**Proteins in conditioned medium of mouse pancreatic cancer cells from a genetically engineered tumour model (rows 1–199 of 2793)**

Primary cancer cells were cultured from pancreatic tumours of a genetically engineered mouse model of pancreatic ductal adenocarcinoma (KPCP). Proteins released into their medium were measured under DMSO vehicle treatment.

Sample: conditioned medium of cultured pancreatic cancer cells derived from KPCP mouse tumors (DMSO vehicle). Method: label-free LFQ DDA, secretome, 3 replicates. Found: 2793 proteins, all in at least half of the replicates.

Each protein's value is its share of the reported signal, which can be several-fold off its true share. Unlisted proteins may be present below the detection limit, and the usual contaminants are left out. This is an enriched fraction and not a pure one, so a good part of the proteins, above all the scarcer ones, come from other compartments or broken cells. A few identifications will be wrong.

Clu (Clusterin) [Q06890]: 6.4%; Lgals3bp (Galectin-3-binding protein) [Q07797]: 2.6%; Fn1 (Fibronectin) [P11276]: 1.9%; Igfbp7 (Insulin-like growth factor-binding protein 7) [E9Q5D9]: 1.8%; Fbln2 (Fibulin-2) [P37889]: 1.7%; Actg1/Actb (Actin, cytoplasmic 2) [P63260]: 1.6%; Hspa8 (Heat shock cognate 71 kDa protein) [P63017]: 1.2%; Igfbp4 (Insulin-like growth factor-binding protein 4) [P47879]: 1.2%; Vim (Vimentin) [P20152]: 1.1%; Pkm (Pyruvate kinase PKM) [P52480]: 1.1%; Eef2 (Elongation factor 2) [P58252]: 1%; Spp1 (Osteopontin) [P10923]: 0.97%; Hsp90ab1 (Heat shock protein HSP 90-beta) [P11499]: 0.94%; Flnb (Filamin-B) [Q80X90]: 0.9%; Pcolce (Procollagen C-endopeptidase enhancer 1) [Q61398]: 0.89%; Nme2 (Nucleoside diphosphate kinase B) [Q01768]: 0.87%; Msn (Moesin) [P26041]: 0.83%; Ppia (Peptidyl-prolyl cis-trans isomerase A) [P17742]: 0.79%; Sparc (SPARC) [P07214]: 0.74%; Anxa5 (Annexin A5) [P48036]: 0.72%; Thbs1 (Thrombospondin-1) [P35441]: 0.71%; Msln (Mesothelin) [Q61468]: 0.71%; Ywhaz (14-3-3 protein zeta/delta) [P63101]: 0.7%; Cfb (Complement factor B) [P04186]: 0.68%; Pxdn (Peroxidasin homolog) [Q3UQ28]: 0.68%; Ecm1 (Extracellular matrix protein 1) [Q61508]: 0.67%; Flna (Filamin-A) [Q8BTM8]: 0.67%; Anxa2 (Annexin A2) [P07356]: 0.66%.
Pgk1 (Phosphoglycerate kinase 1) [P09411]: 0.65%; Ldha (L-lactate dehydrogenase A chain) [P06151]: 0.62%; Tkt (Transketolase) [P40142]: 0.61%; Nid1 (Nidogen-1) [P10493]: 0.6%; Eno1 (Alpha-enolase) [P17182]: 0.58%; Cpe (Carboxypeptidase E) [Q00493]: 0.55%; Plec (Plectin) [Q9QXS1]: 0.55%; Ppib (Peptidyl-prolyl cis-trans isomerase B) [P24369]: 0.55%; Ctsb (Cathepsin B) [P10605]: 0.54%; Aldoa (Fructose-bisphosphate aldolase A) [P05064]: 0.52%; Actn4 (Alpha-actinin-4) [P57780]: 0.52%; Ywhae (14-3-3 protein epsilon) [P62259]: 0.51%; S100a6 (Protein S100-A6) [P14069]: 0.51%; Nucb1 (Nucleobindin-1) [Q02819]: 0.49%; Prdx1 (Peroxiredoxin-1) [P35700]: 0.49%; Lgals1 (Galectin-1) [P16045]: 0.47%; Anxa3 (Annexin A3) [O35639]: 0.46%; Eef1a1 (Elongation factor 1-alpha 1) [P10126]: 0.46%; Pfn1 (Profilin-1) [P62962]: 0.46%; Timp2 (Metalloproteinase inhibitor 2) [P25785]: 0.45%; Lmna (Prelamin-A/C) [P48678]: 0.45%; Fasn (Fatty acid synthase) [P19096]: 0.41%; Myh9 (Myosin-9) [Q8VDD5]: 0.4%; H2-Q4 (Histocompatibility 2, Q region locus 4) [Q8HWB2]: 0.39%; Cp (Ceruloplasmin) [Q61147]: 0.38%; Tagln2 (Transgelin-2) [Q9WVA4]: 0.38%; Tuba1a/Tuba3a (Tubulin alpha-1A chain) [P68369]: 0.38%; Pgam1 (Phosphoglycerate mutase 1) [Q9DBJ1]: 0.38%.
Lama5 (Laminin subunit alpha-5) [Q61001]: 0.37%; B2m (Beta-2-microglobulin) [P01887]: 0.37%; Grn (Progranulin) [P28798]: 0.35%; Sod1 (Superoxide dismutase [Cu-Zn]) [P08228]: 0.35%; Ncl (Nucleolin) [P09405]: 0.34%; Psap (Prosaposin) [Q61207]: 0.34%; App (Amyloid-beta precursor protein) [P12023]: 0.33%; Ywhag (14-3-3 protein gamma) [P61982]: 0.33%; Cdh1 (Cadherin-1) [P09803]: 0.33%; H4c1 (Histone H4) [P62806]: 0.33%; Pcsk9 (Proprotein convertase subtilisin/kexin type 9) [Q80W65]: 0.32%; Tpi1 (Triosephosphate isomerase) [P17751]: 0.32%; Igfbp3 (Insulin-like growth factor-binding protein 3) [P47878]: 0.31%; Lamc1 (Laminin subunit gamma-1) [P02468]: 0.3%; Actn1 (Alpha-actinin-1) [Q7TPR4]: 0.3%; Pdia3 (Protein disulfide-isomerase A3) [P27773]: 0.29%; Ywhaq (14-3-3 protein theta) [P68254]: 0.29%; Hspa4 (Heat shock 70 kDa protein 4) [Q61316]: 0.29%; Cfl1 (Cofilin-1) [P18760]: 0.28%; Gdi2 (Rab GDP dissociation inhibitor beta) [Q61598]: 0.28%; Tubb4b (Tubulin beta-4B chain) [P68372]: 0.27%; Qsox1 (Sulfhydryl oxidase 1) [Q8BND5]: 0.27%; Hnrnpa2b1 (Heterogeneous nuclear ribonucleoproteins A2/B1) [O88569]: 0.27%; Npm1 (Nucleophosmin) [Q61937]: 0.26%; Anxa1 (Annexin A1) [P10107]: 0.25%; Ltbp1 (Latent-transforming growth factor beta-binding protein 1) [Q8CG19]: 0.24%; Cst3 (Cystatin-C) [P21460]: 0.24%; Gapdh (Glyceraldehyde-3-phosphate dehydrogenase) [P16858]: 0.23%.
Ezr (Ezrin) [P26040]: 0.23%; Mdh2 (Malate dehydrogenase, mitochondrial) [P08249]: 0.22%; Vcp (Transitional endoplasmic reticulum ATPase) [Q01853]: 0.22%; Calm3/Calm2/Calm1/… (Calmodulin-3) [P0DP28]: 0.22%; Hsp90aa1 (Heat shock protein HSP 90-alpha) [P07901]: 0.22%; Lgals3 (Galectin-3) [P16110]: 0.22%; Agrn (Agrin) [A2ASQ1]: 0.22%; Sptan1 (Spectrin alpha chain, non-erythrocytic 1) [P16546]: 0.22%; Gpi (Glucose-6-phosphate isomerase) [P06745]: 0.21%; Cltc (Clathrin heavy chain 1) [Q68FD5]: 0.21%; H2bc4/H2bc18/H2bc9/… (Histone H2B type 1-C/E/G) [Q6ZWY9]: 0.21%; Eef1g (Elongation factor 1-gamma) [Q9D8N0]: 0.21%; Vcl (Vinculin) [Q64727]: 0.21%; H3-3a/H3-5 (Histone H3.3) [P84244]: 0.2%; Acan (Aggrecan core protein) [Q61282]: 0.19%; Set (Protein SET) [Q9EQU5]: 0.19%; Gsto1 (Glutathione S-transferase omega-1) [O09131]: 0.19%; Cand1 (Cullin-associated NEDD8-dissociated protein 1) [Q6ZQ38]: 0.19%; Krt18 (Keratin, type I cytoskeletal 18) [P05784]: 0.19%; Tpm3 (Tropomyosin 3, gamma) [E9Q5J9]: 0.19%; Uba1 (Ubiquitin-like modifier-activating enzyme 1) [Q02053]: 0.19%; Kpnb1 (Importin subunit beta-1) [P70168]: 0.19%; Hspa5 (Endoplasmic reticulum chaperone BiP) [P20029]: 0.18%; Hspg2 (Basement membrane-specific heparan sulfate proteoglycan core protein) [Q05793]: 0.18%; S100a11 (Protein S100-A11) [P50543]: 0.18%; Prdx6 (Peroxiredoxin-6) [O08709]: 0.18%; Efemp1 (EGF-containing fibulin-like extracellular matrix protein 1) [Q8BPB5]: 0.18%; Prdx2 (Peroxiredoxin-2) [Q61171]: 0.17%.
Ctsl (Procathepsin L) [P06797]: 0.17%; Lamb1 (Laminin subunit beta-1) [P02469]: 0.17%; Fbln1 (Fibulin-1) [Q08879]: 0.17%; Mif (Macrophage migration inhibitory factor) [P34884]: 0.16%; H2-D1 (H-2 class I histocompatibility antigen, D-B alpha chain) [P01899]: 0.16%; Krt8 (Keratin, type II cytoskeletal 8) [P11679]: 0.16%; Sptbn1 (Spectrin beta chain, non-erythrocytic 1) [Q62261]: 0.16%; Arhgdia (Rho GDP-dissociation inhibitor 1) [Q99PT1]: 0.16%; Esd (S-formylglutathione hydrolase) [Q9R0P3]: 0.16%; Sema3e (Semaphorin-3E) [P70275]: 0.16%; Pls3 (Plastin-3) [Q99K51]: 0.15%; Acly (ATP-citrate synthase) [Q91V92]: 0.15%; Pebp1 (Phosphatidylethanolamine-binding protein 1) [P70296]: 0.15%; P4hb (Protein disulfide-isomerase) [P09103]: 0.15%; Pgd (6-phosphogluconate dehydrogenase, decarboxylating) [Q9DCD0]: 0.15%; Tpt1 (Translationally-controlled tumor protein) [P63028]: 0.15%; Fscn1 (Fascin) [Q61553]: 0.15%; Ahnak (AHNAK nucleoprotein) [E9Q616]: 0.15%; Ppic (Peptidyl-prolyl cis-trans isomerase C) [P30412]: 0.14%; Iqgap1 (Ras GTPase-activating-like protein IQGAP1) [Q9JKF1]: 0.13%; Itm2b (Integral membrane protein 2B) [O89051]: 0.13%; Tln1 (Talin-1) [P26039]: 0.13%; Masp1 (Mannan-binding lectin serine protease 1) [P98064]: 0.13%; Ltbp3 (Latent-transforming growth factor beta-binding protein 3) [Q61810]: 0.13%; Hnrnpa1 (Heterogeneous nuclear ribonucleoprotein A1) [P49312]: 0.13%; Dag1 (Dystroglycan 1) [Q62165]: 0.13%; Tcn2 (Transcobalamin-2) [O88968]: 0.13%; Efemp2 (EGF-containing fibulin-like extracellular matrix protein 2) [Q9WVJ9]: 0.13%.
Hmgb1 (High mobility group protein B1) [P63158]: 0.12%; Me1 (NADP-dependent malic enzyme) [P06801]: 0.12%; Ddb1 (DNA damage-binding protein 1) [Q3U1J4]: 0.12%; Prep (Prolyl endopeptidase) [Q9QUR6]: 0.12%; Ugdh (UDP-glucose 6-dehydrogenase) [O70475]: 0.12%; Bmp1 (Bone morphogenetic protein 1) [P98063]: 0.12%; Ipo5 (Importin-5) [Q8BKC5]: 0.12%; Ldlr (Low-density lipoprotein receptor) [P35951]: 0.12%; Stip1 (Stress-induced-phosphoprotein 1) [Q60864]: 0.11%; Ppp2r1a (Serine/threonine-protein phosphatase 2A 65 kDa regulatory subunit A alpha isoform) [Q76MZ3]: 0.11%; Ran (GTP-binding nuclear protein Ran) [P62827]: 0.11%; Ywhab (14-3-3 protein beta/alpha) [Q9CQV8]: 0.11%; Hnrnpk (Heterogeneous nuclear ribonucleoprotein K) [B2M1R6]: 0.11%; Hgfac (Hepatocyte growth factor activator serine protease) [Q9R098]: 0.11%; Txn (Thioredoxin) [P10639]: 0.11%; Tpm4 (Tropomyosin alpha-4 chain) [Q6IRU2]: 0.11%; Actr3 (Actin-related protein 3) [Q99JY9]: 0.11%; Abhd14b (Putative protein-lysine deacylase ABHD14B) [Q8VCR7]: 0.11%; Rars1 (Arginine--tRNA ligase, cytoplasmic) [Q9D0I9]: 0.1%; Myl6 (Myosin light polypeptide 6) [Q60605]: 0.1%; Ahcy (Adenosylhomocysteinase) [P50247]: 0.1%; Fdps (Farnesyl pyrophosphate synthase) [Q920E5]: 0.1%; Pabpc1 (Polyadenylate-binding protein 1) [P29341]: 0.1%; Ywhah (14-3-3 protein eta) [P68510]: 0.1%; Col18a1 (Collagen alpha-1(XVIII) chain) [P39061]: 0.099%; Pam (Peptidyl-glycine alpha-amidating monooxygenase) [P97467]: 0.099%; Akr1b1 (Aldo-keto reductase family 1 member B1) [P45376]: 0.097%; Rps27a/Uba52/Ubb/… (Ubiquitin-ribosomal protein eS31 fusion protein) [P62983]: 0.096%.
Wdr1 (WD repeat-containing protein 1) [O88342]: 0.095%; Ptma (Prothymosin alpha) [P26350]: 0.095%; Ube2l3 (Ubiquitin-conjugating enzyme E2 L3) [P68037]: 0.094%; Actc1/Actg2/Acta1/… (Actin, alpha cardiac muscle 1) [P68033]: 0.094%; Golm1 (Golgi membrane protein 1) [Q91XA2]: 0.094%; Eif4a1 (Eukaryotic initiation factor 4A-I) [P60843]: 0.092%; Ltbp4 (Latent-transforming growth factor beta-binding protein 4) [Q8K4G1]: 0.092%; Eif5a/Eif5a2 (Eukaryotic translation initiation factor 5A-1) [P63242]: 0.091%; Ddx39b (Spliceosome RNA helicase Ddx39b) [Q9Z1N5]: 0.09%; Idh1 (Isocitrate dehydrogenase [NADP] cytoplasmic) [O88844]: 0.09%; Atp6ap1 (V-type proton ATPase subunit S1) [Q9R1Q9]: 0.09%; Calu (Calumenin) [O35887]: 0.089%; Mbtps1 (Membrane-bound transcription factor site-1 protease) [Q9WTZ2]: 0.087%; Hint1 (Adenosine 5'-monophosphoramidase HINT1) [P70349]: 0.086%; Pa2g4 (Proliferation-associated protein 2G4) [P50580]: 0.085%; Rack1 (Small ribosomal subunit protein RACK1) [P68040]: 0.085%; Capg (Macrophage-capping protein) [P24452]: 0.085%; Cd44 (CD44 antigen) [P15379]: 0.085%; Cap1 (Adenylyl cyclase-associated protein 1) [P40124]: 0.084%; H2-K1 (H-2 class I histocompatibility antigen, K-B alpha chain) [P01901]: 0.084%; Sfn (14-3-3 protein sigma) [O70456]: 0.083%; Mdh1 (Malate dehydrogenase, cytoplasmic) [P14152]: 0.083%; Clstn1 (Calsyntenin-1) [Q9EPL2]: 0.082%; Psmb1 (Proteasome subunit beta type-1) [O09061]: 0.082%; Vars1 (Valine--tRNA ligase) [Q9Z1Q9]: 0.081%; Ptprk (Receptor-type tyrosine-protein phosphatase kappa) [P35822]: 0.081%; Fstl1 (Follistatin-related protein 1) [Q62356]: 0.081%; Hprt1 (Hypoxanthine-guanine phosphoribosyltransferase) [P00493]: 0.08%.
Nme1 (Nucleoside diphosphate kinase A) [P15532]: 0.08%; Hnrnpa3 (Heterogeneous nuclear ribonucleoprotein A3) [Q8BG05]: 0.079%; Dpysl2 (Dihydropyrimidinase-related protein 2) [O08553]: 0.079%.

Clusterin is the most abundant protein, followed by galectin-3-binding protein, fibronectin and IGFBP7. Mesothelin and osteopontin, both associated with pancreatic cancer, are among the more abundant proteins. Abundant intracellular proteins such as actin, HSC70 and glycolytic enzymes are also present, as usual in conditioned medium.